## SULT6B1L, Sulfotransferase, Gallus gallus [A0A8V0XQY7]

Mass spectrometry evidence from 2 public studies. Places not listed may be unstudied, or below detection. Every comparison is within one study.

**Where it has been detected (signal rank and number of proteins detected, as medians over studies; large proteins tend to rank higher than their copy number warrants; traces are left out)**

liver — no. 130 of 5300 (1 study)
blood plasma — no. 310 of 660 (1 study)

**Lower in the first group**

resilient vs susceptible birds, 48 h after H7N1 HPAIV infection — blood plasma of Ross 308 broiler chickens — quantified only in susceptible 48 h (n=2)